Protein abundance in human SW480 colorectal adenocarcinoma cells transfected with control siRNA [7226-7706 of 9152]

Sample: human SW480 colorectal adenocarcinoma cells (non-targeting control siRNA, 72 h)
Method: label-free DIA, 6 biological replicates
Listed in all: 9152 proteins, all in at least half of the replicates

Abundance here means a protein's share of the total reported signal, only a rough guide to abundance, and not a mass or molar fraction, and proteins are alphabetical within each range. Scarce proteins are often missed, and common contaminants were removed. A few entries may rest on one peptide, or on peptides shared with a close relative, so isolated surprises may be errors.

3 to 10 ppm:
ATP-binding cassette sub-family A member 2 (ABCA2); ATP-binding cassette sub-family C member 5 (ABCC5); 1-aminocyclopropane-1-carboxylate synthase-like protein 1 (ACCS); Arf-GAP with dual PH domain-containing protein 2 (ADAP2); Probable inactive tRNA-specific adenosine deaminase-like protein 3 (ADAT3); Adhesion G-protein coupled receptor G1 (ADGRG1); N(4)-(beta-N-acetylglucosaminyl)-L-asparaginase (AGA); Anterior gradient protein 3 (AGR3); Aldo-keto reductase family 1 member C1 (AKR1C1); Aldo-keto reductase family 1 member C3 (AKR1C3); Aldehyde dehydrogenase 1A1 (ALDH1A1); Alpha-protein kinase 3 (ALPK3); ALS2 C-terminal-like protein (ALS2CL); Activating molecule in BECN1-regulated autophagy protein 1 (AMBRA1); S-adenosylmethionine decarboxylase proenzyme (AMD1); Ankyrin repeat domain-containing protein 1 (ANKRD1); Ankyrin repeat domain-containing protein 13D (ANKRD13D); Ankyrin repeat domain-containing protein 16 (ANKRD16); Ankyrin repeat domain-containing protein 49 (ANKRD49).
Diamine oxidase [copper-containing] (AOC1); AP-1 complex-associated regulatory protein (AP1AR); Amyloid-beta A4 precursor protein-binding family A member 3 (APBA3); Amyloid beta precursor protein binding family B member 1 (APBB1); Apolipoprotein L3 (APOL3); Cotranscriptional regulator ARB2A (ARB2A); ADP-ribosylation factor 1 (ARF1); Brefeldin A-inhibited guanine nucleotide-exchange protein 3 (ARFGEF3); Rho GTPase-activating protein 39 (ARHGAP39); Rho guanine nucleotide exchange factor 10-like protein (ARHGEF10L); Rho guanine nucleotide exchange factor 28 (ARHGEF28); Rho guanine nucleotide exchange factor 3 (ARHGEF3); Rho guanine nucleotide exchange factor 35 (ARHGEF35); Rho guanine nucleotide exchange factor 39 (ARHGEF39); AT-rich interactive domain-containing protein 4A (ARID4A); ARL14 effector protein (ARL14EP); ADP-ribosylation factor-like protein 4C (ARL4C); Armadillo repeat-containing X-linked protein 5 (ARMCX5); Arylsulfatase K (ARSK).
Splicing regulator ARVCF (ARVCF); Arsenite methyltransferase (AS3MT); Bromodomain adjacent to zinc finger domain protein 2B (BAZ2B); BBSome complex member BBS2 (BBS2); Bcl-2-like protein 11 (BCL2L11); B-cell CLL/lymphoma 7 protein family member A (BCL7A); Bcl-2-interacting killer (BIK); Biogenesis of lysosome-related organelles complex 1 subunit 6 (BLOC1S6); Bridge-like lipid transfer protein family member 1 (BLTP1); Bone morphogenetic protein 7 (BMP7); Bone morphogenetic protein receptor type-2 (BMPR2); BLOC-1-related complex subunit 7 (BORCS7); Bromodomain and PHD finger-containing protein 3 (BRPF3); BTB/POZ domain-containing protein 2 (BTBD2); BTB/POZ domain-containing protein 9 (BTBD9); UPF0688 protein C1orf174 (C1orf174); Calcineurin-binding protein cabin-1 (CABIN1); Calcium/calmodulin-dependent protein kinase kinase 1 (CAMKK1); Guided entry of tail-anchored proteins factor CAMLG (CAMLG).
Coiled-coil domain-containing protein 14 (CCDC14); Coiled-coil domain-containing protein 32 (CCDC32); Coiled-coil domain-containing protein 71 (CCDC71); Coiled-coil domain-containing protein 71L (CCDC71L); Coiled-coil domain-containing protein 77 (CCDC77); Cyclin-D1-binding protein 1 (CCNDBP1); G1/S-specific cyclin-E2 (CCNE2); Cyclin-Q (CCNQ); M-phase inducer phosphatase 2 (CDC25B); Cell division cycle-associated 7-like protein (CDCA7L); Cadherin-17 (CDH17); Cyclin-dependent kinase 10 (CDK10); Cyclin-dependent kinase 2-associated protein 1 (CDK2AP1); Cyclin-dependent kinase inhibitor 1B (CDKN1B); Cyclin-dependent kinase inhibitor 3 (CDKN3); Phosphatidate cytidylyltransferase 1 (CDS1); DNA replication factor Cdt1 (CDT1); Centromere protein O (CENPO); Centromere protein Q (CENPQ).
Centromere protein T (CENPT); Centrosomal protein of 104 kDa (CEP104); Centrosomal protein of 112 kDa (CEP112); Centrosomal protein of 57 kDa (CEP57); Ceramide synthase 4 (CERS4); Cilia- and flagella-associated protein 97 (CFAP97); Chondroitin sulfate glucuronyltransferase (CHPF2); CBY1-interacting BAR domain-containing protein 1 (CIBAR1); Claudin-11 (CLDN11); Battenin (CLN3); Citramalyl-CoA lyase, mitochondrial (CLYBL); CKLF-like MARVEL transmembrane domain-containing protein 8 (CMTM8); CCHC-type zinc finger nucleic acid binding protein (CNBP); Nuclear envelope phosphatase-regulatory subunit 1 (CNEP1R1); Coatomer subunit zeta-2 (COPZ2); Cellular retinoic acid-binding protein 1 (CRABP1); Protein disulfide isomerase CRELD1 (CRELD1); Cardiolipin synthase (CMP-forming) (CRLS1); Rootletin (CROCC).
CREB-regulated transcription coactivator 3 (CRTC3); Cryptochrome-1 (CRY1); Very large A-kinase anchor protein (CRYBG3); Chondroitin sulfate proteoglycan 4 (CSPG4); CBP80/20-dependent translation initiation factor (CTIF); Lysosomal membrane ascorbate-dependent ferrireductase CYB561A3 (CYB561A3); Ubiquitin carboxyl-terminal hydrolase CYLD (CYLD); Disheveled-associated activator of morphogenesis 1 (DAAM1); Protein DBF4 homolog A (DBF4); DDB1- and CUL4-associated factor 6 (DCAF6); Phospholipase DDHD1 (DDHD1); 2,4-dienoyl-CoA reductase [(3E)-enoyl-CoA-producing], mitochondrial (DECR1); DENN domain-containing protein 2D (DENND2D); DENN domain-containing protein 3 (DENND3); Short-chain dehydrogenase/reductase 3 (DHRS3); Polyprenol dehydrogenase (DHRSX); Dynein axonemal heavy chain 11 (DNAH11); Auxilin (DNAJC6); Deoxyribonuclease-1-like 1 (DNASE1L1).
DNA (cytosine-5)-methyltransferase 3A (DNMT3A); Dolichol kinase (DOLK); Protein DOP1A (DOP1A); Dual specificity protein phosphatase 22 (DUSP22); Transcription factor E2F3 (E2F3); ELL-associated factor 1 (EAF1); Ectodysplasin-A receptor-associated adapter protein (EDARADD); Ephrin-B3 (EFNB3); ETS domain-containing protein Elk-1 (ELK1); ER membrane protein complex subunit 9 (EMC9); Ectonucleoside triphosphate diphosphohydrolase 4 (ENTPD4); Ectonucleoside triphosphate diphosphohydrolase 6 (ENTPD6); Ectopic P granules protein 5 homolog (EPG5); Ephrin type-A receptor 1 (EPHA1); Ephrin type-A receptor 4 (EPHA4); Ephrin type-B receptor 2 (EPHB2); Receptor tyrosine-protein kinase erbB-3 (ERBB3); Endogenous retroviral envelope protein HEMO (ERVMER34-1); Steroid hormone receptor ERR2 (ESRRB).
ETS translocation variant 5 (ETV5); Ecotropic viral integration site 5 protein homolog (EVI5); Coagulation factor X (F10); Fanconi anemia core complex-associated protein 100 (FAAP100); Protein FAM200C (FAM200C); Protein FAM221A (FAM221A); Protein FAM234B (FAM234B); Protein FAM76B (FAM76B); FERM, ARHGEF and pleckstrin domain-containing protein 2 (FARP2); Fibrosin-1-like protein (FBRSL1); F-box/LRR-repeat protein 16 (FBXL16); F-box only protein 3 (FBXO3); F-box only protein 46 (FBXO46); F-box only protein 5 (FBXO5); FHF complex subunit HOOK-interacting protein 2B (FHIP2B); Flt3-interacting zinc finger protein 1 (FIZ1); Peptidyl-prolyl cis-trans isomerase FKBP7 (FKBP7); Fos-related antigen 2 (FOSL2); Forkhead box protein C1 (FOXC1).
Forkhead box protein L2 (FOXL2); Galactoside alpha-(1,2)-fucosyltransferase 1 (FUT1); FXYD domain-containing ion transport regulator 6 (FXYD6); Fizzy-related protein homolog (FZR1); GA-binding protein subunit beta-1 (GABPB1); 2-amino-3-ketobutyrate coenzyme A ligase, mitochondrial (GCAT); GTP cyclohydrolase 1 (GCH1); Ganglioside-induced differentiation-associated protein 1 (GDAP1); GDP-D-glucose phosphorylase 1 (GDPGP1); Gap junction beta-1 protein (GJB1); G kinase-anchoring protein 1 (GKAP1); Guanine nucleotide-binding protein G(o) subunit alpha (GNAO1); Guanine nucleotide-binding protein G(I)/G(S)/G(O) subunit gamma-11 (GNG11); G patch domain-containing protein 2 (GPATCH2); Glutathione peroxidase 7 (GPX7); GRB2-related adapter protein (GRAP); Growth factor receptor-bound protein 10 (GRB10); Transcription factor IIIA (GTF3A); PTB domain-containing engulfment adapter protein 1 (GULP1).
HAUS augmin-like complex subunit 1 (HAUS1); Guanosine-3',5'-bis(diphosphate) 3'-pyrophosphohydrolase MESH1 (HDDC3); Probable E3 ubiquitin-protein ligase HERC3 (HERC3); Homocysteine-responsive endoplasmic reticulum-resident ubiquitin-like domain member 1 protein (HERPUD1); HIG1 domain family member 2A, mitochondrial (HIGD2A); Adenosine 5'-monophosphoramidase HINT3 (HINT3); 3-hydroxy-3-methylglutaryl-coenzyme A reductase (HMGCR); HMG domain-containing protein 3 (HMGXB3); Heat shock 70 kDa protein 6 (HSPA6); Putative hydroxypyruvate isomerase (HYI); Inhibitor of Bruton tyrosine kinase (IBTK); Alpha-L-iduronidase (IDUA); Interferon alpha-inducible protein 27-like protein 2 (IFI27L2); Intraflagellar transport protein 172 homolog (IFT172); Intraflagellar transport protein 88 homolog (IFT88); Insulin-like growth factor-binding protein 2 (IGFBP2); Insulin-like growth factor-binding protein 6 (IGFBP6); Immunoglobulin superfamily member 3 (IGSF3); Interleukin-17 receptor D (IL17RD).
Protein ILRUN (ILRUN); Innate immunity activator protein (INAVA); Inhibitor of growth protein 4 (ING4); Inhibitor of growth protein 5 (ING5); IQCJ-SCHIP1 readthrough transcript protein (IQCJ-SCHIP1/SCHIP1); Iron-responsive element-binding protein 2 (IREB2); Interferon-stimulated 20 kDa exonuclease-like 2 (ISG20L2); Integral membrane protein 2C (ITM2C); Inositol 1,4,5-trisphosphate receptor-interacting protein-like 1 (ITPRIPL1); Probable JmjC domain-containing histone demethylation protein 2C (JMJD1C); Junctophilin-1 (JPH1); KAT8 regulatory NSL complex subunit 1 (KANSL1); Cysteine-rich protein 2-binding protein (KAT14); Histone acetyltransferase KAT5 (KAT5); G protein-activated inward rectifier potassium channel 4 (KCNJ5); BTB/POZ domain-containing protein KCTD14 (KCTD14); Keratinocyte differentiation factor 1 (KDF1); Lysine-specific demethylase 4A (KDM4A); Kinase D-interacting substrate of 220 kDa (KIDINS220).
Kinesin-like protein KIFC3 (KIFC3); Centrosomal protein kizuna (KIZ); Krueppel-like factor 16 (KLF16); Kelch domain-containing protein 10 (KLHDC10); Kelch-like protein 12 (KLHL12); Kelch-like protein 15 (KLHL15); Kelch-like protein 18 (KLHL18); Kelch-like protein 22 (KLHL22); Kelch-like protein 5 (KLHL5); Kallikrein-10 (KLK10); Ligand-dependent corepressor (LCOR); LHFPL tetraspan subfamily member 2 protein (LHFPL2); LIM domain-containing protein 2 (LIMD2); Lck-interacting transmembrane adapter 1 (LIME1); Lysyl oxidase homolog 2 (LOXL2); Lysyl oxidase homolog 4 (LOXL4); Leucine-rich repeats and immunoglobulin-like domains protein 1 (LRIG1); Low-density lipoprotein receptor-related protein 10 (LRP10); Leucine-rich repeat protein 1 (LRR1).
Leucine-rich repeat-containing protein 45 (LRRC45); Volume-regulated anion channel subunit LRRC8D (LRRC8D); Latent-transforming growth factor beta-binding protein 3 (LTBP3); Macrophage immunometabolism regulator (MACIR); Melanoma-associated antigen C2 (MAGEC2); Protein MANBAL (MANBAL); Microtubule-associated protein 1A (MAP1A); Mitogen-activated protein kinase kinase kinase 6 (MAP3K6); Mitogen-activated protein kinase kinase kinase kinase 2 (MAP4K2); Target of rapamycin complex 2 subunit MAPKAP1 (MAPKAP1); MAP kinase-activated protein kinase 5 (MAPKAPK5); E3 ubiquitin-protein ligase MARCHF6 (MARCHF6); Microtubule-associated serine/threonine-protein kinase 2 (MAST2); Myc-associated zinc finger protein (MAZ); Membrane-bound transcription factor site-2 protease (MBTPS2); Protein MCM10 homolog (MCM10); Calcium uniporter regulatory subunit MCUb, mitochondrial (MCUB); Protein N-lysine methyltransferase METTL21A (METTL21A); RNA-binding protein MEX3D (MEX3D).
Major facilitator superfamily domain-containing protein 3 (MFSD3); Mitoguardin 2 (MIGA2); Microphthalmia-associated transcription factor (MITF); MAP kinase-interacting serine/threonine-protein kinase 1 (MKNK1); DNA mismatch repair protein Mlh3 (MLH3); Cyanocobalamin reductase / alkylcobalamin dealkylase (MMACHC); Cobalamin trafficking protein CblD (MMADHC); MOB kinase activator 3A (MOB3A); Adenylyltransferase and sulfurtransferase MOCS3 (MOCS3); MRN complex-interacting protein (MRNIP); Magnesium transporter MRS2 homolog, mitochondrial (MRS2); Myb/SANT-like DNA-binding domain-containing protein 2 (MSANTD2); Transcription termination factor 4, mitochondrial (MTERF4); Metaxin-3 (MTX3); Myogenesis-regulating glycosidase (MYORG); SOSS complex subunit B2 (NABP1); NAD kinase (NADK); Neuron navigator 2 (NAV2); Next to BRCA1 gene 1 protein (NBR1).
Nuclear receptor coactivator 1 (NCOA1); NEDD4 family-interacting protein 1 (NDFIP1); Enhancer of filamentation 1 (NEDD9); Serine/threonine-protein kinase Nek1 (NEK1); Serine/threonine-protein kinase Nek2 (NEK2); Serine/threonine-protein kinase Nek4 (NEK4); NF-X1-type zinc finger protein NFXL1 (NFXL1); Serine/threonine-protein kinase NLK (NLK); NLR family member X1 (NLRX1); Nicotinamide riboside kinase 1 (NMRK1); Neuropeptide W (NPW); Nuclear receptor subfamily 2 group C member 1 (NR2C1); Nuclear receptor-binding protein 2 (NRBP2); Neurogranin (NRGN); Histone-lysine N-methyltransferase, H3 lysine-36 specific (NSD1); tRNA (cytosine(72)-C(5))-methyltransferase NSUN6 (NSUN6); Protein N-terminal glutamine amidohydrolase (NTAQ1); Oxidoreductase-like domain-containing protein 1 (OXLD1); PPP2R1A-PPP2R2A-interacting phosphatase regulator 1 (PABIR1).
Progestin and adipoQ receptor family member 4 (PAQR4); Protein mono-ADP-ribosyltransferase PARP10 (PARP10); Protein mono-ADP-ribosyltransferase PARP16 (PARP16); Polycomb group RING finger protein 1 (PCGF1); Protein-L-isoaspartate O-methyltransferase domain-containing protein 1 (PCMTD1); Proprotein convertase subtilisin/kexin type 5 (PCSK5); Programmed cell death protein 7 (PDCD7); Platelet-derived growth factor subunit A (PDGFA); Platelet-derived growth factor subunit B (PDGFB); [Pyruvate dehydrogenase [acetyl-transferring]]-phosphatase 2, mitochondrial (PDP2); All trans-polyprenyl-diphosphate synthase PDSS2 (PDSS2); Pancreas/duodenum homeobox protein 1 (PDX1); Phosphatidylethanolamine N-methyltransferase (PEMT); Post-GPI attachment to proteins factor 6 (PGAP6); Phosphatase and actin regulator 2 (PHACTR2); E3 SUMO-protein ligase PIAS1 (PIAS1); Phosphatidylinositol N-acetylglucosaminyltransferase subunit A (PIGA); Glucosaminyl-phosphatidylinositol-acyltransferase PIGW (PIGW); Phosphoinositide 3-kinase adapter protein 1 (PIK3AP1).
Phosphatidylinositol 4-phosphate 3-kinase C2 domain-containing subunit beta (PIK3C2B); Membrane-associated phosphatidylinositol transfer protein 1 (PITPNM1); Pleckstrin homology domain-containing family M member 2 (PLEKHM2); DNA polymerase delta subunit 4 (POLD4); DNA-directed RNA polymerase III subunit RPC7 (POLR3G); DNA-directed RNA polymerase III subunit RPC8 (POLR3H); Nuclear envelope pore membrane protein POM 121 (POM121); Phosphopantothenoylcysteine decarboxylase (PPCDC); Apoptosis-stimulating of p53 protein 1 (PPP1R13B); Protein phosphatase 1 regulatory subunit 14C (PPP1R14C); PR domain zinc finger protein 2 (PRDM2); DNA-directed primase/polymerase protein (PRIMPOL); Proline and serine-rich protein 1 (PROSER1); Proline and serine-rich protein 3 (PROSER3); Proline-rich protein 12 (PRR12); Proline-rich protein 36 (PRR36); Pregnancy-specific beta-1-glycoprotein 11 (PSG11); Tyrosine-protein phosphatase non-receptor type 18 (PTPN18); Receptor-type tyrosine-protein phosphatase gamma (PTPRG).
R3H and coiled-coil domain-containing protein 1 (R3HCC1); R3H domain-containing protein 1 (R3HDM1); Ras-related protein Rab-28 (RAB28); Ras-related protein Rab-7L1 (RAB29); Ras-related protein Rab-2B (RAB2B); Ras-related protein Rab-3A (RAB3A); Rab-3A-interacting protein (RAB3IP); Ras-related C3 botulinum toxin substrate 3 (RAC3); DNA repair protein RAD51 homolog 2 (RAD51B); Cell cycle checkpoint control protein RAD9A (RAD9A); Ras-specific guanine nucleotide-releasing factor RalGPS2 (RALGPS2); Rap1 GTPase-activating protein 1 (RAP1GAP); Rap guanine nucleotide exchange factor 3 (RAPGEF3); Ras association domain-containing protein 2 (RASSF2); RanBP-type and C3HC4-type zinc finger-containing protein 1 (RBCK1); Probable RNA-binding protein 23 (RBM23); RNA-binding protein 41 (RBM41); RNA-binding protein with multiple splicing 2 (RBPMS2); Receptor expression-enhancing protein 2 (REEP2).
RELT-like protein 1 (RELL1); Regulatory factor X-associated protein (RFXAP); Ral guanine nucleotide dissociation stimulator-like 2 (RGL2); RAB6A-GEF complex partner protein 2 (RGP1); RANBP2-like and GRIP domain-containing protein 5/6 (RGPD5); Ras and Rab interactor 3 (RIN3); E3 ubiquitin-protein ligase RLIM (RLIM); E3 ubiquitin-protein ligase NRDP1 (RNF41); E3 ubiquitin-protein ligase RNF5 (RNF5); RING-box protein 2 (RNF7); RNA-binding region-containing protein 3 (RNPC3); X-linked retinitis pigmentosa GTPase regulator (RPGR); Ribonuclease P protein subunit p21 (RPP21); Regulator of telomere elongation helicase 1 (RTEL1); Receptor-transporting protein 4 (RTP4); Run domain Beclin-1-interacting and cysteine-rich domain-containing protein (RUBCN); Protein associated with UVRAG as autophagy enhancer (RUBCNL); Ribitol-5-phosphate xylosyltransferase 1 (RXYLT1); Sarcosine dehydrogenase, mitochondrial (SARDH).
Spindle assembly abnormal protein 6 homolog (SASS6); SAYSvFN domain-containing protein 1 (SAYSD1); Protein SCO2 homolog, mitochondrial (SCO2); Protein-associating with the carboxyl-terminal domain of ezrin (SCYL3); Syndecan-3 (SDC3); Signal peptidase complex catalytic subunit SEC11C (SEC11C); Selenocysteine insertion sequence-binding protein 2-like (SECISBP2L); Semaphorin-4D (SEMA4D); Sentrin-specific protease 5 (SENP5); Scm-like with four MBT domains protein 1 (SFMBT1); Sideroflexin-2 (SFXN2); Protein SHQ1 homolog (SHQ1); Protein Shroom4 (SHROOM4); Sialic acid-binding Ig-like lectin 6 (SIGLEC6); NAD-dependent protein deacetylase sirtuin-2 (SIRT2); Solute carrier family 12 member 6 (SLC12A6); Mitoferrin-2 (SLC25A28); Solute carrier family 25 member 43 (SLC25A43); Proton-coupled zinc antiporter SLC30A5 (SLC30A5).
Zinc transporter 6 (SLC30A6); Sugar phosphate exchanger 3 (SLC37A3); Neutral amino acid transporter 9 (SLC38A9); Sodium/hydrogen exchanger 7 (SLC9A7); Small cell adhesion glycoprotein (SMAGP); Guanine nucleotide exchange protein SMCR8 (SMCR8); Sphingomyelin phosphodiesterase (SMPD1); Acid sphingomyelinase-like phosphodiesterase 3b (SMPDL3B); Single-strand selective monofunctional uracil DNA glycosylase (SMUG1); snRNA-activating protein complex subunit 3 (SNAPC3); Alpha-1-syntrophin (SNTA1); Sorting nexin-33 (SNX33); Transcription factor Sp2 (SP2); Transcription factor Sp3 (SP3); Signal peptide peptidase-like 2B (SPPL2B); Spectrin beta chain, erythrocytic (SPTB); Single-stranded DNA-binding protein 3 (SSBP3); Serine/threonine-protein kinase 17A (STK17A); Stathmin-3 (STMN3).
Striatin-interacting protein 2 (STRIP2); Syntaxin-11 (STX11); Syntaxin-2 (STX2); Serine/threonine/tyrosine-interacting protein (STYX); Sulfite oxidase, mitochondrial (SUOX); Transcription initiation protein SPT3 homolog (SUPT3H); Small vasohibin-binding protein (SVBP); Synaptotagmin-like protein 1 (SYTL1); Threonine aspartase 1 (TASP1); TATA box-binding protein-like 1 (TBPL1); Transcription elongation factor A protein 2 (TCEA2); Transcription elongation factor A protein-like 6 (TCEAL6/TCEAL3); Transcriptional enhancer factor TEF-3 (TEAD4); Poly(A) RNA polymerase GLD2 (TENT2); AP-4 complex accessory subunit Tepsin (TEPSIN); Transcription factor E3 (TFE3); TGF-beta receptor type-1 (TGFBR1); Acyl-coenzyme A thioesterase THEM4 (THEM4); Treslin (TICRR).
Metalloproteinase inhibitor 2 (TIMP2); Protein lifeguard 3 (TMBIM1); Transmembrane protein 101 (TMEM101); Transmembrane protein 161B (TMEM161B); Transmembrane protein 164 (TMEM164); Transmembrane protein 185A (TMEM185A/TMEM185B); Transmembrane protein 208 (TMEM208); Transmembrane protein 231 (TMEM231); Transmembrane protein 243 (TMEM243); Transmembrane protein 248 (TMEM248); Transmembrane protein 35B (TMEM35B); Mechanosensitive cation channel TMEM63B (TMEM63B); DGAT1/2-independent enzyme synthesizing storage lipids (TMEM68); Tropomodulin-2 (TMOD2); Transmembrane protein with metallophosphoesterase domain (TMPPE); BTB/POZ domain-containing adapter for CUL3-mediated RhoA degradation protein 2 (TNFAIP1); Tumor necrosis factor receptor superfamily member 6B (TNFRSF6B); Torsin-2A (TOR2A); Tumor protein p53-inducible protein 11 (TP53I11).
Tumor protein p73 (TP73); TNF receptor-associated factor 1 (TRAF1); TRAF3-interacting protein 1 (TRAF3IP1); Trafficking protein particle complex subunit 13 (TRAPPC13); Trafficking protein particle complex subunit 14 (TRAPPC14); Trafficking protein particle complex subunit 8 (TRAPPC8); E3 ubiquitin-protein ligase TRIM36 (TRIM36); E3 ubiquitin-protein ligase TRIM38 (TRIM38); E3 ubiquitin-protein ligase TRIM41 (TRIM41); tRNA selenocysteine 1-associated protein 1 (TRNAU1AP); Short transient receptor potential channel 4-associated protein (TRPC4AP); Transient receptor potential cation channel subfamily M member 4 (TRPM4); Hamartin (TSC1); Tetraspanin-14 (TSPAN14); Tetraspanin-8 (TSPAN8); Tetratricopeptide repeat protein 12 (TTC12); Speckle targeted PIP5K1A-regulated poly(A) polymerase (TUT1); Thioredoxin reductase 3 (TXNRD3); NEDD8-conjugating enzyme UBE2F (UBE2F).
UL16-binding protein 2 (ULBP2); Ubiquitin carboxyl-terminal hydrolase 40 (USP40); Vacuolar protein sorting-associated protein 37C (VPS37C); V-type immunoglobulin domain-containing suppressor of T-cell activation (VSIR); WD repeat-containing protein 35 (WDR35); WD repeat domain-containing protein 83 (WDR83); WD repeat, SAM and U-box domain-containing protein 1 (WDSUB1); Protein WWC2 (WWC2); Protein YIPF2 (YIPF2); Ubiquitin thioesterase OTU1 (YOD1); YY1-associated protein 1 (YY1AP1); E3 SUMO-protein ligase ZBED1 (ZBED1); Zinc finger and BTB domain-containing protein 40 (ZBTB40); Zinc finger and BTB domain-containing protein 44 (ZBTB44); Probable ribonuclease ZC3H12C (ZC3H12C); AN1-type zinc finger protein 5 (ZFAND5); Zinc finger matrin-type protein 5 (ZMAT5); Zinc finger protein 414 (ZNF414); Zinc finger protein 444 (ZNF444).
Zinc finger protein 595 (ZNF595); Zinc finger protein 646 (ZNF646); Zinc finger protein 827 (ZNF827); Zinc finger protein 92 (ZNF92); DNA annealing helicase and endonuclease ZRANB3 (ZRANB3); U2 small nuclear ribonucleoprotein auxiliary factor 35 kDa subunit-related protein 1 (ZRSR2P1).